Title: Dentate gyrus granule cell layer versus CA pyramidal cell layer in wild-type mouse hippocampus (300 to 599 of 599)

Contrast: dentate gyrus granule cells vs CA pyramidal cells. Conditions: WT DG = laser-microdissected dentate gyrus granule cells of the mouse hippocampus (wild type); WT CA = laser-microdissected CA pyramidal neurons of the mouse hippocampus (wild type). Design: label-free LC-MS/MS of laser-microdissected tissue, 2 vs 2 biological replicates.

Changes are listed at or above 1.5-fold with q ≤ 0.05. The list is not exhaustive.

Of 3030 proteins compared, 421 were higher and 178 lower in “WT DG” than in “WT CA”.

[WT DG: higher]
Peptidyl-prolyl cis-trans isomerase-like 4 (Ppil4)  2.6x, 2/2 agree
TP53-binding protein 1 (Tp53bp1)  2.6x, 2/2 agree
Selenide, water dikinase 1 (Sephs1)  2.6x, 2/2 agree
Polypyrimidine tract-binding protein 2 (Ptbp2)  2.6x, 2/2 agree
Pre-mRNA-processing factor 6 (Prpf6)  2.6x, 2/2 agree
Nucleolar RNA helicase 2 (Ddx21)  2.6x, 2/2 agree
Spliceosome associated factor 3, U4/U6 recycling protein (Sart3)  2.6x, 2/2 agree
Small nuclear ribonucleoprotein G (Snrpg)  2.6x, 2/2 agree
Acidic leucine-rich nuclear phosphoprotein 32 family member B (Anp32b)  2.6x, 2/2 agree
Transcription factor 20 (Tcf20)  2.5x, 2/2 agree
Pre-mRNA-processing factor 17 (Cdc40)  2.5x, 2/2 agree
RNA polymerase II-associated factor 1 homolog (Paf1)  2.5x, 2/2 agree
Small nuclear ribonucleoprotein Sm D1 (Snrpd1)  2.5x, 2/2 agree
Lamin-B1 (Lmnb1)  2.5x, 2/2 agree
mRNA-decapping enzyme 1A (Dcp1a)  2.5x, 2/2 agree
Single-stranded DNA-binding protein 2 (Ssbp2)  2.5x, 2/2 agree
Cell cycle and apoptosis regulator protein 2 (Ccar2)  2.5x, 2/2 agree
Pinin (Pnn)  2.5x, 2/2 agree
CD2 antigen cytoplasmic tail-binding protein 2 (Cd2bp2)  2.5x, 2/2 agree
U4/U6.U5 tri-snRNP-associated protein 1 (Sart1)  2.5x, 2/2 agree
CUGBP Elav-like family member 1 (Celf1)  2.5x, 2/2 agree
Chromobox protein homolog 5 (Cbx5)  2.5x, 2/2 agree
Histone H3.3 (H3-3a/H3-5)  2.5x, 2/2 agree
U4/U6 small nuclear ribonucleoprotein Prp4 (Prpf4)  2.5x, 2/2 agree
Pre-mRNA-splicing factor RBM22 (Rbm22)  2.5x, 2/2 agree
Histone deacetylase 2 (Hdac2)  2.5x, 2/2 agree
Heat shock-related 70 kDa protein 2 (Hspa2)  2.5x, 2/2 agree
Histone H4 (H4c1)  2.5x, 2/2 agree
cAMP-dependent protein kinase inhibitor alpha (Pkia)  2.4x, 2/2 agree
RNA-binding protein 3 (Rbm3)  2.4x, 2/2 agree
DDB1- and CUL4-associated factor 7 (Dcaf7)  2.4x, 2/2 agree
Nuclear cap-binding protein subunit 1 (Ncbp1)  2.4x, 2/2 agree
Phosphoribosylformylglycinamidine synthase (Pfas)  2.4x, 2/2 agree
Enhancer of mRNA-decapping protein 4 (Edc4)  2.4x, 2/2 agree
Cleavage stimulation factor subunit 1 (Cstf1)  2.4x, 2/2 agree
Glial fibrillary acidic protein (Gfap)  2.4x, 2/2 agree
Protein ELYS (Ahctf1)  2.4x, 2/2 agree
Poly(rC)-binding protein 3 (Pcbp3)  2.4x, 2/2 agree
WD40 repeat-containing protein SMU1 (Smu1)  2.4x, 2/2 agree
Luc7-like protein 3 (Luc7l3)  2.4x, 2/2 agree
Stromal membrane-associated protein 2 (Smap2)  2.4x, 2/2 agree
UBX domain-containing protein 7 (Ubxn7)  2.4x, 2/2 agree
SWI/SNF-related matrix-associated actin-dependent regulator of chromatin subfamily E member 1 (Smarce1)  2.4x, 2/2 agree
CCR4-NOT transcription complex subunit 1 (Cnot1)  2.4x, 2/2 agree
RNA-binding protein 39 (Rbm39)  2.4x, 2/2 agree
Nuclear pore complex protein Nup214 (Nup214)  2.4x, 2/2 agree
Sister chromatid cohesion protein PDS5 homolog A (Pds5a)  2.4x, 2/2 agree
Exosome RNA helicase MTR4 (Mtrex)  2.3x, 2/2 agree
Nuclear receptor coactivator 1 (Ncoa1)  2.3x, 2/2 agree
RNA-binding motif protein, X chromosome (Rbmx)  2.3x, 2/2 agree
CDKN2A-interacting protein (Cdkn2aip)  2.3x, 2/2 agree
SR-related and CTD-associated factor 8 (Scaf8)  2.3x, 2/2 agree
RNA-binding protein 15 (Rbm15)  2.3x, 2/2 agree
Far upstream element-binding protein 2 (Khsrp)  2.3x, 2/2 agree
Heterogeneous nuclear ribonucleoprotein D0 (Hnrnpd)  2.3x, 2/2 agree
Serine/threonine-protein kinase 32C (Stk32c)  2.3x, 2/2 agree
Heterogeneous nuclear ribonucleoproteins C1/C2 (Hnrnpc)  2.3x, 2/2 agree
RNA binding motif protein, X-linked-like-1 (Rbmxl1)  2.3x, 2/2 agree
Splicing factor 45 (Rbm17)  2.3x, 2/2 agree
Splicing factor 3A subunit 1 (Sf3a1)  2.3x, 2/2 agree
Ubiquitin carboxyl-terminal hydrolase 39 (Usp39)  2.3x, 2/2 agree
Microfibrillar-associated protein 1B (Mfap1b/Mfap1a)  2.3x, 2/2 agree
Nucleophosmin (Npm1)  2.3x, 2/2 agree
Myelin expression factor 2 (Myef2)  2.3x, 2/2 agree
Splicing factor 3B subunit 3 (Sf3b3)  2.3x, 2/2 agree
RNA-binding protein 5 (Rbm5)  2.3x, 2/2 agree
WD repeat-containing protein 82 (Wdr82)  2.3x, 2/2 agree
Integrator complex subunit 3 (Ints3)  2.3x, 2/2 agree
Lamin-B2 (Lmnb2)  2.3x, 2/2 agree
Small nuclear ribonucleoprotein Sm D2 (Snrpd2)  2.3x, 2/2 agree
ELAV-like protein 1 (Elavl1)  2.2x, 2/2 agree
Methyl-CpG-binding protein 2 (Mecp2)  2.2x, 2/2 agree
Protein LSM14 homolog A (Lsm14a)  2.2x, 2/2 agree
DNA-directed RNA polymerases I, II, and III subunit RPABC1 (Polr2e)  2.2x, 2/2 agree
TAR DNA-binding protein 43 (Tardbp)  2.2x, 2/2 agree
Calcium-responsive transactivator (Ss18l1)  2.2x, 2/2 agree
Lysine-specific histone demethylase 1A (Kdm1a)  2.2x, 2/2 agree
Transcription elongation regulator 1 (Tcerg1)  2.2x, 2/2 agree
SAFB-like transcription modulator (Sltm)  2.2x, 2/2 agree
Nucleolar protein 58 (Nop58)  2.2x, 2/2 agree
Arginine/serine-rich protein PNISR (Pnisr)  2.2x, 2/2 agree
rRNA 2'-O-methyltransferase fibrillarin (Fbl)  2.2x, 2/2 agree
Nucleoprotein TPR (Tpr)  2.2x, 2/2 agree
ATP-dependent RNA helicase A (Dhx9)  2.2x, 2/2 agree
Proline-, glutamic acid- and leucine-rich protein 1 (Pelp1)  2.2x, 2/2 agree
Nuclear pore complex protein Nup107 (Nup107)  2.2x, 2/2 agree
Protein diaphanous homolog 2 (Diaph2)  2.2x, 2/2 agree
U5 small nuclear ribonucleoprotein 200 kDa helicase (Snrnp200)  2.2x, 2/2 agree
Histone-binding protein RBBP7 (Rbbp7)  2.2x, 2/2 agree
PC4 and SFRS1-interacting protein (Psip1)  2.2x, 2/2 agree
RNA-binding protein with serine-rich domain 1 (Rnps1)  2.2x, 2/2 agree
FACT complex subunit SPT16 (Supt16h)  2.2x, 2/2 agree
Transaldolase (Taldo1)  2.2x, 2/2 agree
SWI/SNF-related matrix-associated actin-dependent regulator of chromatin subfamily A member 2 (Smarca2)  2.2x, 2/2 agree
Protein mago nashi homolog (Magoh/Magohb)  2.2x, 2/2 agree
Serine/threonine-protein phosphatase 4 regulatory subunit 3A (Ppp4r3a)  2.2x, 2/2 agree
BUB3-interacting and GLEBS motif-containing protein ZNF207 (Znf207)  2.2x, 2/2 agree
Polymerase delta-interacting protein 3 (Poldip3)  2.2x, 2/2 agree
Spindlin-1 (Spin1)  2.2x, 2/2 agree
Cyclic AMP-responsive element-binding protein 1 (Creb1/Atf1)  2.1x, 2/2 agree
WD repeat-containing protein 18 (Wdr18)  2.1x, 2/2 agree
Heterogeneous nuclear ribonucleoprotein M (Hnrnpm)  2.1x, 2/2 agree
Protein argonaute-2 (Ago2)  2.1x, 2/2 agree
Pre-mRNA 3'-end-processing factor FIP1 (Fip1l1)  2.1x, 2/2 agree
Metastasis-associated protein MTA1 (Mta1)  2.1x, 2/2 agree
Splicing factor, proline- and glutamine-rich (Sfpq)  2.1x, 2/2 agree
Histone-binding protein RBBP4 (Rbbp4)  2.1x, 2/2 agree
Tetratricopeptide repeat protein 33 (Ttc33)  2.1x, 2/2 agree
Cleavage stimulation factor subunit 3 (Cstf3)  2.1x, 2/2 agree
Protein diaphanous homolog 1 (Diaph1)  2.1x, 2/2 agree
Actin-like protein 6B (Actl6b)  2.1x, 2/2 agree
Superkiller complex protein 8 (Skic8)  2.1x, 2/2 agree
Translin (Tsn)  2.1x, 2/2 agree
DNA-directed RNA polymerase II subunit RPB7 (Polr2g)  2.1x, 2/2 agree
ATPase WRNIP1 (Wrnip1)  2.1x, 2/2 agree
Splicing factor 3B subunit 1 (Sf3b1)  2.1x, 2/2 agree
RNA-binding protein 10 (Rbm10)  2.1x, 2/2 agree
Cleavage and polyadenylation specificity factor subunit 7 (Cpsf7)  2.1x, 2/2 agree
RNA-binding protein 25 (Rbm25)  2.1x, 2/2 agree
Protein phosphatase 1G (Ppm1g)  2.1x, 2/2 agree
Complement C1q-like protein 3 (C1ql3)  2.1x, 2/2 agree
RNA-binding protein Nova-1 (Nova1)  2.1x, 2/2 agree
mRNA export factor (Rae1)  2x, 2/2 agree
NHP2-like protein 1 (Snu13)  2x, 2/2 agree
Pre-mRNA-processing-splicing factor 8 (Prpf8)  2x, 2/2 agree
Cyclin-dependent kinase inhibitor 1B (Cdkn1b)  2x, 2/2 agree
SEC23-interacting protein (Sec23ip)  2x, 2/2 agree
116 kDa U5 small nuclear ribonucleoprotein component (Eftud2)  2x, 2/2 agree
Alpha-ketoglutarate-dependent dioxygenase FTO (Fto)  2x, 2/2 agree
Scaffold attachment factor B1 (Safb)  2x, 2/2 agree
MAGUK p55 subfamily member 2 (Mpp2)  2x, 2/2 agree
Small ubiquitin-related modifier 1 (Sumo1)  2x, 2/2 agree
ATP-dependent RNA helicase DHX15 (Dhx15)  2x, 2/2 agree
Heterogeneous nuclear ribonucleoprotein A0 (Hnrnpa0)  2x, 2/2 agree
Splicing factor U2AF 65 kDa subunit (U2af2)  2x, 2/2 agree
Neuromodulin (Gap43)  2x, 2/2 agree
Eukaryotic initiation factor 4A-III (Eif4a3)  2x, 2/2 agree
Nuclear pore glycoprotein p62 (Nup62)  2x, 2/2 agree
Apoptosis inhibitor 5 (Api5)  2x, 2/2 agree
Nuclear pore complex protein Nup98-Nup96 (Nup98)  2x, 2/2 agree
Mediator of RNA polymerase II transcription subunit 23 (Med23)  2x, 2/2 agree
Lupus La protein homolog (Ssb)  2x, 2/2 agree
Mitogen-activated protein kinase 3 (Mapk3)  2x, 2/2 agree
Heterogeneous nuclear ribonucleoprotein K (Hnrnpk)  2x, 2/2 agree
Splicing factor 3A subunit 3 (Sf3a3)  2x, 2/2 agree
Transcription intermediary factor 1-beta (Trim28)  2x, 2/2 agree
Heterogeneous nuclear ribonucleoprotein A3 (Hnrnpa3)  2x, 2/2 agree
Transcription elongation factor A protein-like 3 (Tceal3)  2x, 2/2 agree
Aldo-keto reductase family 1 member B1 (Akr1b1)  2x, 2/2 agree
Tuftelin-interacting protein 11 (Tfip11)  2x, 2/2 agree
Spliceosome RNA helicase Ddx39b (Ddx39b)  2x, 2/2 agree
Heterogeneous nuclear ribonucleoprotein H (Hnrnph1)  2x, 2/2 agree
CCA tRNA nucleotidyltransferase 1, mitochondrial (Trnt1)  2x, 2/2 agree
Transcription elongation factor A protein-like 5 (Tceal5)  2x, 2/2 agree
Cell division cycle 5-like protein (Cdc5l)  2x, 2/2 agree
RNA-binding protein 14 (Rbm14)  2x, 2/2 agree
RNA-splicing ligase RtcB homolog (Rtcb)  2x, 2/2 agree
Tubulin polymerization-promoting protein family member 3 (Tppp3)  2x, 2/2 agree
Nucleolin (Ncl)  2x, 2/2 agree
Annexin A6 (Anxa6)  2x, 2/2 agree
Lamina-associated polypeptide 2, isoforms beta/delta/epsilon/gamma (Tmpo)  2x, 2/2 agree
Heterogeneous nuclear ribonucleoprotein A/B (Hnrnpab)  2x, 2/2 agree
SWI/SNF-related matrix-associated actin-dependent regulator of chromatin subfamily B member 1 (Smarcb1)  2x, 2/2 agree
Transformer-2 protein homolog alpha (Tra2a)  1.9x, 2/2 agree
Pre-mRNA-splicing factor SPF27 (Bcas2)  1.9x, 2/2 agree
Serine/arginine-rich splicing factor 3 (Srsf3)  1.9x, 2/2 agree
Pre-mRNA-processing factor 19 (Prpf19)  1.9x, 2/2 agree
Neurocalcin-delta (Ncald)  1.9x, 2/2 agree
WW domain-containing adapter protein with coiled-coil (Wac)  1.9x, 2/2 agree
Heterogeneous nuclear ribonucleoprotein D-like (Hnrnpdl)  1.9x, 2/2 agree
Interleukin enhancer-binding factor 3 (Ilf3)  1.9x, 2/2 agree
Probable ATP-dependent RNA helicase DDX5 (Ddx5)  1.9x, 2/2 agree
U1 small nuclear ribonucleoprotein A (Snrpa)  1.9x, 2/2 agree
Bleomycin hydrolase (Blmh)  1.9x, 2/2 agree
Poly(U)-binding-splicing factor PUF60 (Puf60)  1.9x, 2/2 agree
Matrin-3 (Matr3)  1.9x, 2/2 agree
U6 snRNA-associated Sm-like protein LSm2 (Lsm2)  1.9x, 2/2 agree
Serrate RNA effector molecule homolog (Srrt)  1.9x, 2/2 agree
U6 snRNA-associated Sm-like protein LSm6 (Lsm6)  1.9x, 2/2 agree
Cleavage stimulation factor subunit 2 (Cstf2)  1.9x, 2/2 agree
Nucleoporin NUP35 (Nup35)  1.9x, 2/2 agree
SUMO-activating enzyme subunit 2 (Uba2)  1.9x, 2/2 agree
E3 ubiquitin-protein ligase RING2 (Rnf2)  1.9x, 2/2 agree
Small acidic protein (Smap)  1.9x, 2/2 agree
Far upstream element-binding protein 1 (Fubp1)  1.9x, 2/2 agree
Serine/arginine repetitive matrix protein 2 (Srrm2)  1.9x, 2/2 agree
Serine hydrolase RBBP9 (Rbbp9)  1.9x, 2/2 agree
Nuclear pore complex protein Nup155 (Nup155)  1.9x, 2/2 agree
Peptidyl-prolyl cis-trans isomerase FKBP4 (Fkbp4)  1.9x, 2/2 agree
Dual specificity mitogen-activated protein kinase kinase 6 (Map2k6)  1.9x, 2/2 agree
Heterogeneous nuclear ribonucleoproteins A2/B1 (Hnrnpa2b1)  1.9x, 2/2 agree
RNA binding protein fox-1 homolog 3 (Rbfox3)  1.9x, 2/2 agree
Serine/arginine-rich splicing factor 1 (Srsf1)  1.9x, 2/2 agree
SAP domain-containing ribonucleoprotein (Sarnp)  1.9x, 2/2 agree
RNA-binding protein 8A (Rbm8a)  1.8x, 2/2 agree
RNA transcription, translation and transport factor protein (RTRAF)  1.8x, 2/2 agree
THO complex subunit 4 (Alyref/Alyref2)  1.8x, 2/2 agree
Chromobox protein homolog 3 (Cbx3)  1.8x, 2/2 agree
Transcription elongation factor A protein 1 (Tcea1)  1.8x, 2/2 agree
U6 snRNA-associated Sm-like protein LSm7 (Lsm7)  1.8x, 2/2 agree
Glycerol-3-phosphate dehydrogenase [NAD(+)], cytoplasmic (Gpd1)  1.8x, 2/2 agree
Stathmin (Stmn1)  1.8x, 2/2 agree
SUMO-conjugating enzyme UBC9 (Ube2i)  1.8x, 2/2 agree
ATP-dependent RNA helicase DDX1 (Ddx1)  1.8x, 2/2 agree
Ephexin-1 (Ngef)  1.8x, 2/2 agree
ADP-ribosylhydrolase ARH3 (Adprs)  1.8x, 2/2 agree
Cleavage and polyadenylation specificity factor subunit 5 (Nudt21)  1.8x, 2/2 agree
E3 ubiquitin-protein ligase BRE1A (Rnf20)  1.8x, 2/2 agree
Damage-control phosphatase ARMT1 (Armt1)  1.8x, 2/2 agree
Thioredoxin reductase 1, cytoplasmic (Txnrd1)  1.8x, 2/2 agree
Nuclear pore membrane glycoprotein 210 (Nup210)  1.8x, 2/2 agree
Medium-chain acyl-CoA ligase ACSF2, mitochondrial (Acsf2)  1.8x, 2/2 agree
Myristoylated alanine-rich C-kinase substrate (Marcks)  1.8x, 2/2 agree
EPM2A-interacting protein 1 (Epm2aip1)  1.8x, 2/2 agree
Transformer-2 protein homolog beta (Tra2b)  1.8x, 2/2 agree
Apoptotic chromatin condensation inducer in the nucleus (Acin1)  1.8x, 2/2 agree
Pleiotropic regulator 1 (Plrg1)  1.8x, 2/2 agree
Nuclear receptor coactivator 5 (Ncoa5)  1.8x, 2/2 agree
RNA-binding protein EWS (Ewsr1)  1.8x, 2/2 agree
H/ACA ribonucleoprotein complex subunit DKC1 (Dkc1)  1.8x, 2/2 agree
Mitotic checkpoint protein BUB3 (Bub3)  1.8x, 2/2 agree
Nucleolar protein 56 (Nop56)  1.8x, 2/2 agree
Spliceosome-associated protein CWC15 homolog (Cwc15)  1.8x, 2/2 agree
Peroxiredoxin-1 (Prdx1)  1.8x, 2/2 agree
E3 ubiquitin-protein ligase BRE1B (Rnf40)  1.8x, 2/2 agree
U1 small nuclear ribonucleoprotein 70 kDa (Snrnp70)  1.8x, 2/2 agree
Biliverdin reductase A (Blvra)  1.7x, 2/2 agree
ATP-dependent RNA helicase DDX42 (Ddx42)  1.7x, 2/2 agree
Protein dpy-30 homolog (Dpy30)  1.7x, 2/2 agree
D-aminoacyl-tRNA deacylase 1 (Dtd1)  1.7x, 2/2 agree
Transmembrane protein 87A (Tmem87a)  1.7x, 2/2 agree
Ran-binding protein 3 (Ranbp3)  1.7x, 2/2 agree
S-formylglutathione hydrolase (Esd)  1.7x, 2/2 agree
Probable ATP-dependent RNA helicase DDX17 (Ddx17)  1.7x, 2/2 agree
Heterogeneous nuclear ribonucleoprotein L (Hnrnpl)  1.7x, 2/2 agree
Splicing factor 3B subunit 5 (Sf3b5)  1.7x, 2/2 agree
Thyroid hormone receptor-associated protein 3 (Thrap3)  1.7x, 2/2 agree
High mobility group protein 20A (Hmg20a)  1.7x, 2/2 agree
Ubiquitin-ribosomal protein eS31 fusion protein (Rps27a/Uba52/Ubb/…)  1.7x, 2/2 agree
Beta-catenin-like protein 1 (Ctnnbl1)  1.7x, 2/2 agree
Adenylosuccinate lyase (Adsl)  1.7x, 2/2 agree
Calcium/calmodulin-dependent protein kinase type II subunit gamma (Camk2g)  1.7x, 2/2 agree
Interleukin enhancer-binding factor 2 (Ilf2)  1.7x, 2/2 agree
Poly(rC)-binding protein 1 (Pcbp1)  1.7x, 2/2 agree
Astrocytic phosphoprotein PEA-15 (Pea15)  1.7x, 2/2 agree
Protein arginine N-methyltransferase 1 (Prmt1)  1.7x, 2/2 agree
Serine racemase (Srr)  1.7x, 2/2 agree
D-3-phosphoglycerate dehydrogenase (Phgdh)  1.6x, 2/2 agree
Glutathione S-transferase Mu 5 (Gstm5)  1.6x, 2/2 agree
Paraspeckle component 1 (Pspc1)  1.6x, 2/2 agree
Aspartyl aminopeptidase (Dnpep)  1.6x, 2/2 agree
Proteasome subunit beta type-7 (Psmb7)  1.6x, 2/2 agree
Neurochondrin (Ncdn)  1.6x, 2/2 agree
Glyoxylate reductase/hydroxypyruvate reductase (Grhpr)  1.6x, 2/2 agree
Isocitrate dehydrogenase [NADP], mitochondrial (Idh2)  1.6x, 2/2 agree
Peroxiredoxin-2 (Prdx2)  1.6x, 2/2 agree
Nuclear pore complex protein Nup54 (Nup54)  1.6x, 2/2 agree
Active breakpoint cluster region-related protein (Abr)  1.6x, 2/2 agree
Fascin (Fscn1)  1.6x, 2/2 agree
SWI/SNF complex subunit SMARCC2 (Smarcc2)  1.6x, 2/2 agree
Exportin-1 (Xpo1)  1.6x, 2/2 agree
E3 ubiquitin-protein ligase TRIM33 (Trim33)  1.6x, 2/2 agree
Zinc finger RNA-binding protein (Zfr)  1.6x, 2/2 agree
Dihydropyrimidinase-related protein 4 (Dpysl4)  1.6x, 2/2 agree
Erlin-2 (Erlin2)  1.5x, 2/2 agree
Glutathione S-transferase Mu 1 (Gstm1)  1.5x, 2/2 agree
Ubiquitin carboxyl-terminal hydrolase isozyme L3 (Uchl3/Uchl4)  1.5x, 2/2 agree
Serine/arginine-rich splicing factor 4 (Srsf4)  1.5x, 2/2 agree
Chronophin (Pdxp)  1.5x, 2/2 agree
Heterogeneous nuclear ribonucleoprotein L-like (Hnrnpll)  1.5x, 2/2 agree
Reticulon-1 (Rtn1)  1.5x, 2/2 agree

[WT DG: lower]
Putative phospholipase B-like 2 (Plbd2)  1.7x, 2/2 agree
Methionine--tRNA ligase, cytoplasmic (Mars1)  1.7x, 2/2 agree
Synaptojanin-1 (Synj1)  1.7x, 2/2 agree
Calcium-dependent secretion activator 1 (Cadps)  1.6x, 2/2 agree
Sarcoplasmic/endoplasmic reticulum calcium ATPase 2 (Atp2a2)  1.6x, 2/2 agree
Glypican-1 (Gpc1)  1.6x, 2/2 agree
Neuronal membrane glycoprotein M6-b (Gpm6b)  1.6x, 2/2 agree
Visinin-like protein 1 (Vsnl1)  1.6x, 2/2 agree
Protein bassoon (Bsn)  1.6x, 2/2 agree
Huntingtin (Htt)  1.6x, 2/2 agree
Phosphatidylinositol-3-phosphatase SAC1 (Sacm1l)  1.6x, 2/2 agree
Synaptosomal-associated protein 47 (Snap47)  1.6x, 2/2 agree
Syntaxin-1B (Stx1b)  1.6x, 2/2 agree
Noelin (Olfm1)  1.6x, 2/2 agree
Aminoacyl tRNA synthase complex-interacting multifunctional protein 1 (Aimp1)  1.6x, 2/2 agree
Lysine--tRNA ligase (Kars1)  1.6x, 2/2 agree
F-box only protein 2 (Fbxo2)  1.6x, 2/2 agree
NADH-ubiquinone oxidoreductase chain 4 (Mtnd4)  1.6x, 2/2 agree
Palmitoyl-protein thioesterase 1 (Ppt1)  1.6x, 2/2 agree
Band 4.1-like protein 3 (Epb41l3)  1.6x, 2/2 agree
Threonine--tRNA ligase 1, cytoplasmic (Tars1)  1.5x, 2/2 agree
AP-3 complex subunit beta-2 (Ap3b2)  1.5x, 2/2 agree
Superoxide dismutase [Mn], mitochondrial (Sod2)  1.5x, 2/2 agree
Plasma membrane calcium-transporting ATPase 1 (Atp2b1)  1.5x, 2/2 agree
V-type proton ATPase 116 kDa subunit a 1 (Atp6v0a1)  1.5x, 2/2 agree
Pyruvate dehydrogenase E1 component subunit beta, mitochondrial (Pdhb)  1.5x, 2/2 agree
Prosaposin (Psap)  1.5x, 2/2 agree
Pyruvate dehydrogenase E1 component subunit alpha, somatic form, mitochondrial (Pdha1)  1.5x, 2/2 agree
Pyruvate dehydrogenase protein X component, mitochondrial (Pdhx)  1.5x, 2/2 agree